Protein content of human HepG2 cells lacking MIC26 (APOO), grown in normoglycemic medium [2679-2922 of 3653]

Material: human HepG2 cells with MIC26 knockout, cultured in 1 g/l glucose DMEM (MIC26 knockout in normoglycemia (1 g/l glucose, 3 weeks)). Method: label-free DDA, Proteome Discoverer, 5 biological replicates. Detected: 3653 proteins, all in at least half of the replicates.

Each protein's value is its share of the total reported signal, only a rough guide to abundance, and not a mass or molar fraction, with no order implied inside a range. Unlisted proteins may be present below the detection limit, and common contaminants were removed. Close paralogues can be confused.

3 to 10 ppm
Gene	Accession	Description
ABCF3	Q9NUQ8	ATP-binding cassette sub-family F member 3
ABT1	Q9ULW3	Activator of basal transcription 1
AGFG2	O95081	Arf-GAP domain and FG repeat-containing protein 2
AGPAT5	Q9NUQ2	1-acyl-sn-glycerol-3-phosphate acyltransferase epsilon
AJUBA	Q96IF1	LIM domain-containing protein ajuba
ALKBH5	Q6P6C2	RNA demethylase ALKBH5
AMDHD2	Q9Y303	N-acetylglucosamine-6-phosphate deacetylase
ARHGEF2	Q92974	Rho guanine nucleotide exchange factor 2
ARMC1	Q9NVT9	Armadillo repeat-containing protein 1
ARSA	P15289	Arylsulfatase A
ASAP3	Q8TDY4	Arf-GAP with SH3 domain, ANK repeat and PH domain-containing protein 3
ATE1	O95260	Arginyl-tRNA--protein transferase 1
ATP7B	P35670	Copper-transporting ATPase 2
AZGP1	P25311	Zinc-alpha-2-glycoprotein
B4GALT1	P15291	Beta-1,4-galactosyltransferase 1
BANF1	O75531	Barrier-to-autointegration factor
BDH2	Q9BUT1	Dehydrogenase/reductase SDR family member 6
BHMT2	Q9H2M3	S-methylmethionine--homocysteine S-methyltransferase BHMT2
BPNT2	Q9NX62	Golgi-resident adenosine 3',5'-bisphosphate 3'-phosphatase
BZW2	Q9Y6E2	eIF5-mimic protein 1
CALCOCO2	Q13137	Calcium-binding and coiled-coil domain-containing protein 2
CASP7	P55210	Caspase-7
CASP8	Q14790	Caspase-8
CCDC22	O60826	Coiled-coil domain-containing protein 22
CCNK	O75909	Cyclin-K
CCNT1	O60563	Cyclin-T1
CDC23	Q9UJX2	Cell division cycle protein 23 homolog
CDK2	P24941	Cyclin-dependent kinase 2
CDKN2AIP	Q9NXV6	CDKN2A-interacting protein
CDKN2AIPNL	Q96HQ2	CDKN2AIP N-terminal-like protein
CENPB	P07199	Major centromere autoantigen B
CLASP1	Q7Z460	CLIP-associating protein 1
CNOT11	Q9UKZ1	CCR4-NOT transcription complex subunit 11
CNOT2	Q9NZN8	CCR4-NOT transcription complex subunit 2
CNOT7	Q9UIV1	CCR4-NOT transcription complex subunit 7
COG2	Q14746	Conserved oligomeric Golgi complex subunit 2
COG6	Q9Y2V7	Conserved oligomeric Golgi complex subunit 6
COMMD2	Q86X83	COMM domain-containing protein 2
COPS3	Q9UNS2	COP9 signalosome complex subunit 3
CRIPT	Q9P021	Cysteine-rich PDZ-binding protein
CRYL1	Q9Y2S2	Lambda-crystallin homolog
CSTF2T	Q9H0L4	Cleavage stimulation factor subunit 2 tau variant
CWC22	Q9HCG8	Pre-mRNA-splicing factor CWC22 homolog
CWC27	Q6UX04	Spliceosome-associated protein CWC27 homolog
CYBA	P13498	Cytochrome b-245 light chain
CYP3A4	P08684	Cytochrome P450 3A4
DAAM1	Q9Y4D1	Disheveled-associated activator of morphogenesis 1
DCAKD	Q8WVC6	Dephospho-CoA kinase domain-containing protein
DDX55	Q8NHQ9	ATP-dependent RNA helicase DDX55
DHX16	O60231	Pre-mRNA-splicing factor ATP-dependent RNA helicase DHX16
DHX37	Q8IY37	Probable ATP-dependent RNA helicase DHX37
DIP2B	Q9P265	Disco-interacting protein 2 homolog B
DPP9	Q86TI2	Dipeptidyl peptidase 9
DR1	Q01658	Protein Dr1
EBAG9	O00559	Receptor-binding cancer antigen expressed on SiSo cells
EDC3	Q96F86	Enhancer of mRNA-decapping protein 3
EHD4	Q9H223	EH domain-containing protein 4
EIF1B	O60739	Eukaryotic translation initiation factor 1b
EIF2AK2	P19525	Interferon-induced, double-stranded RNA-activated protein kinase
ENO2	P09104	Gamma-enolase
EPB41L5	Q9HCM4	Band 4.1-like protein 5
EPHB4	P54760	Ephrin type-B receptor 4
ESYT2	A0FGR8	Extended synaptotagmin-2
ETFDH	Q16134	Electron transfer flavoprotein-ubiquinone oxidoreductase, mitochondrial
FAM50A	Q14320	Protein FAM50A
FARS2	O95363	Phenylalanine--tRNA ligase, mitochondrial
FECH	P22830	Ferrochelatase, mitochondrial
FKBP14	Q9NWM8	Peptidyl-prolyl cis-trans isomerase FKBP14
FKBP9	O95302	Peptidyl-prolyl cis-trans isomerase FKBP9
FOXK1	P85037	Forkhead box protein K1
FOXRED1	Q96CU9	FAD-dependent oxidoreductase domain-containing protein 1
FXR2	P51116	RNA-binding protein FXR2
GAMT	Q14353	Guanidinoacetate N-methyltransferase
GFM2	Q969S9	Ribosome-releasing factor 2, mitochondrial
GLYR1	Q49A26	Cytokine-like nuclear factor N-PAC
GSTZ1	O43708	Maleylacetoacetate isomerase
GTF2B	Q00403	Transcription initiation factor IIB
GTF3C2	Q8WUA4	General transcription factor 3C polypeptide 2
GTPBP1	O00178	GTP-binding protein 1
HBS1L	Q9Y450	HBS1-like protein
HEXIM1	O94992	Protein HEXIM1
HIGD2A	Q9BW72	HIG1 domain family member 2A, mitochondrial
HIP1R	O75146	Huntingtin-interacting protein 1-related protein
HMG20A	Q9NP66	High mobility group protein 20A
HOOK1	Q9UJC3	Protein Hook homolog 1
HOOK3	Q86VS8	Protein Hook homolog 3
HS1BP3	Q53T59	HCLS1-binding protein 3
HSD17B8	Q92506	(3R)-3-hydroxyacyl-CoA dehydrogenase
HSPA12A	O43301	Heat shock 70 kDa protein 12A
HTATSF1	O43719	17S U2 SnRNP complex component HTATSF1
IGBP1	P78318	Immunoglobulin-binding protein 1
ISCA2	Q86U28	Iron-sulfur cluster assembly 2 homolog, mitochondrial
ITGAV	P06756	Integrin alpha-V
ITPKA	P23677	Inositol-trisphosphate 3-kinase A
KANK1	Q14678	KN motif and ankyrin repeat domain-containing protein 1
KHDRBS3	O75525	KH domain-containing, RNA-binding, signal transduction-associated protein 3
KPNA1	P52294	Importin subunit alpha-5
LIG1	P18858	DNA ligase 1
LLPH	Q9BRT6	Protein LLP homolog
LRRC40	Q9H9A6	Leucine-rich repeat-containing protein 40
LSG1	Q9H089	Large subunit GTPase 1 homolog
LUC7L	Q9NQ29	Putative RNA-binding protein Luc7-like 1
MAGED2	Q9UNF1	Melanoma-associated antigen D2
MAIP1	Q8WWC4	m-AAA protease-interacting protein 1, mitochondrial
MAP2K1	Q02750	Dual specificity mitogen-activated protein kinase kinase 1
MAPK14	Q16539	Mitogen-activated protein kinase 14
MAST2	Q6P0Q8	Microtubule-associated serine/threonine-protein kinase 2
MBLAC2	Q68D91	Acyl-coenzyme A thioesterase MBLAC2
METTL1	Q9UBP6	tRNA (guanine-N(7)-)-methyltransferase
MFN2	O95140	Mitofusin-2
MGMT	P16455	Methylated-DNA--protein-cysteine methyltransferase
MMS19	Q96T76	MMS19 nucleotide excision repair protein homolog
MRM3	Q9HC36	rRNA methyltransferase 3, mitochondrial
MRPL20	Q9BYC9	Large ribosomal subunit protein bL20m
MRPL30	Q8TCC3	Large ribosomal subunit protein uL30m
MRPS11	P82912	Small ribosomal subunit protein uS11m
MRPS17	Q9Y2R5	Small ribosomal subunit protein uS17m
MRRF	Q96E11	Ribosome-recycling factor, mitochondrial
MTFP1	Q9UDX5	Mitochondrial fission process protein 1
NAA25	Q14CX7	N-alpha-acetyltransferase 25, NatB auxiliary subunit
NAE1	Q13564	NEDD8-activating enzyme E1 regulatory subunit
NAGA	P17050	Alpha-N-acetylgalactosaminidase
NCBP1	Q09161	Nuclear cap-binding protein subunit 1
NCOA4	Q13772	Nuclear receptor coactivator 4
NCR3LG1	Q68D85	Natural cytotoxicity triggering receptor 3 ligand 1
NDFIP1	Q9BT67	NEDD4 family-interacting protein 1
NDUFAF3	Q9BU61	NADH dehydrogenase [ubiquinone] 1 alpha subcomplex assembly factor 3
NDUFB7	P17568	NADH dehydrogenase [ubiquinone] 1 beta subcomplex subunit 7
NDUFS4	O43181	NADH dehydrogenase [ubiquinone] iron-sulfur protein 4, mitochondrial
NFYC	Q13952	Nuclear transcription factor Y subunit gamma
NHP2	Q9NX24	H/ACA ribonucleoprotein complex subunit 2
NIFK	Q9BYG3	MKI67 FHA domain-interacting nucleolar phosphoprotein
NINJ1	Q92982	Ninjurin-1
NOL11	Q9H8H0	Nucleolar protein 11
NRBP1	Q9UHY1	Nuclear receptor-binding protein
NT5E	P21589	5'-nucleotidase
OGFOD1	Q8N543	Prolyl 3-hydroxylase OGFOD1
OGT	O15294	UDP-N-acetylglucosamine--peptide N-acetylglucosaminyltransferase 110 kDa subunit
ORC2	Q13416	Origin recognition complex subunit 2
ORM2	P19652	Alpha-1-acid glycoprotein 2
OSBPL8	Q9BZF1	Oxysterol-binding protein-related protein 8
PAAF1	Q9BRP4	Proteasomal ATPase-associated factor 1
PAXBP1	Q9Y5B6	PAX3- and PAX7-binding protein 1
PDLIM3	Q53GG5	PDZ and LIM domain protein 3
PDPK1	O15530	3-phosphoinositide-dependent protein kinase 1
PEF1	Q9UBV8	Peflin
PHF10	Q8WUB8	PHD finger protein 10
PIR	O00625	Pirin
PKN2	Q16513	Serine/threonine-protein kinase N2
PLD1	Q13393	Phospholipase D1
PMVK	Q15126	Phosphomevalonate kinase
POLB	P06746	DNA polymerase beta
POLG	P54098	DNA polymerase subunit gamma-1
POLR2I	P36954	DNA-directed RNA polymerase II subunit RPB9
POLR3A	O14802	DNA-directed RNA polymerase III subunit RPC1
POP7	O75817	Ribonuclease P protein subunit p20
PPIE	Q9UNP9	Peptidyl-prolyl cis-trans isomerase E
PPM1A	P35813	Protein phosphatase 1A
PPP4R2	Q9NY27	Serine/threonine-protein phosphatase 4 regulatory subunit 2
PRPH	P41219	Peripherin
PRPS1	P60891	Ribose-phosphate pyrophosphokinase 1
PRPS2	P11908	Ribose-phosphate pyrophosphokinase 2
PRSS8	Q16651	Prostasin
PTPRA	P18433	Receptor-type tyrosine-protein phosphatase alpha
PTPRF	P10586	Receptor-type tyrosine-protein phosphatase F
PURB	Q96QR8	Transcriptional regulator protein Pur-beta
PUS10	Q3MIT2	tRNA pseudouridine synthase Pus10
RAB32	Q13637	Ras-related protein Rab-32
RAB6D	Q53S08	Ras-related protein Rab-6D
RANBP9	Q96S59	Ran-binding protein 9
RAP2B	P61225	Ras-related protein Rap-2b
RBM12B	Q8IXT5	RNA-binding protein 12B
RBM33	Q96EV2	RNA-binding protein 33
RBP2	P50120	Retinol-binding protein 2
RCL1	Q9Y2P8	RNA 3'-terminal phosphate cyclase-like protein
RCVRN	P35243	Recoverin
RDH11	Q8TC12	Retinol dehydrogenase 11
RFC3	P40938	Replication factor C subunit 3
RPA3	P35244	Replication protein A 14 kDa subunit
RPS6KA1	Q15418	Ribosomal protein S6 kinase alpha-1
RUSF1	Q96GQ5	RUS family member 1
RWDD1	Q9H446	RWD domain-containing protein 1
SAP30BP	Q9UHR5	SAP30-binding protein
SCYL1	Q96KG9	N-terminal kinase-like protein
SDC2	P34741	Syndecan-2
SDCBP	O00560	Syntenin-1
SDE2	Q6IQ49	Splicing regulator SDE2
SERPINE2	P07093	Glia-derived nexin
SFXN4	Q6P4A7	Sideroflexin-4
SHFL	Q9NUL5	Shiftless antiviral inhibitor of ribosomal frameshifting protein
SLC12A4	Q9UP95	Solute carrier family 12 member 4
SLC19A3	Q9BZV2	Thiamine transporter 2
SLC20A2	Q08357	Sodium-dependent phosphate transporter 2
SLU7	O95391	Pre-mRNA-splicing factor SLU7
SNX4	O95219	Sorting nexin-4
SPECC1L	Q69YQ0	Cytospin-A
SREK1	Q8WXA9	Splicing regulatory glutamine/lysine-rich protein 1
SRXN1	Q9BYN0	Sulfiredoxin-1
STUB1	Q9UNE7	E3 ubiquitin-protein ligase CHIP
STX12	Q86Y82	Syntaxin-12
STX6	O43752	Syntaxin-6
SULT1C2	O00338	Sulfotransferase 1C2
SYNE2	Q8WXH0	Nesprin-2
TBC1D15	Q8TC07	TBC1 domain family member 15
TBC1D4	O60343	TBC1 domain family member 4
TBCD	Q9BTW9	Tubulin-specific chaperone D
TBCE	Q15813	Tubulin-specific chaperone E
TCF20	Q9UGU0	Transcription factor 20
TEX10	Q9NXF1	Testis-expressed protein 10
TFB2M	Q9H5Q4	Dimethyladenosine transferase 2, mitochondrial
TFCP2	Q12800	Alpha-globin transcription factor CP2
TFIP11	Q9UBB9	Tuftelin-interacting protein 11
TIMM17B	O60830	Mitochondrial import inner membrane translocase subunit Tim17-B
TIMM9	Q9Y5J7	Mitochondrial import inner membrane translocase subunit Tim9
TMED7	Q9Y3B3	Transmembrane emp24 domain-containing protein 7
TMEM160	Q9NX00	Transmembrane protein 160
TPM1	P09493	Tropomyosin alpha-1 chain
TPRG1L	Q5T0D9	Tumor protein p63-regulated gene 1-like protein
TRIP11	Q15643	Thyroid receptor-interacting protein 11
TRMT1	Q9NXH9	tRNA (guanine(26)-N(2))-dimethyltransferase
TRMT10C	Q7L0Y3	tRNA methyltransferase 10 homolog C
TRMT11	Q7Z4G4	tRNA (guanine(10)-N(2))-methyltransferase TRMT11
TRNT1	Q96Q11	CCA tRNA nucleotidyltransferase 1, mitochondrial
UBE4A	Q14139	Ubiquitin conjugation factor E4 A
UBL7	Q96S82	Ubiquitin-like protein 7
UQCC2	Q9BRT2	Ubiquinol-cytochrome c reductase complex assembly factor 2
UTP25	Q68CQ4	U3 small nucleolar RNA-associated protein 25 homolog
UXS1	Q8NBZ7	UDP-glucuronic acid decarboxylase 1
VAC14	Q08AM6	Protein VAC14 homolog
VMA12	Q8N511	Vacuolar ATPase assembly protein VMA12
VMP1	Q96GC9	Vacuole membrane protein 1
VPS25	Q9BRG1	Vacuolar protein-sorting-associated protein 25
VTI1A	Q96AJ9	Vesicle transport through interaction with t-SNAREs homolog 1A
WASL	O00401	Actin nucleation-promoting factor WASL
WDR11	Q9BZH6	WD repeat-containing protein 11
WDR46	O15213	WD repeat-containing protein 46
WDR70	Q9NW82	WD repeat-containing protein 70
WDR81	Q562E7	WD repeat-containing protein 81
WDR91	A4D1P6	WD repeat-containing protein 91
WWP2	O00308	NEDD4-like E3 ubiquitin-protein ligase WWP2
YBX3	P16989	Y-box-binding protein 3
ZBTB8OS	Q8IWT0	Protein archease
ZC3H7A	Q8IWR0	Zinc finger CCCH domain-containing protein 7A
ZC3HC1	Q86WB0	Zinc finger C3HC-type protein 1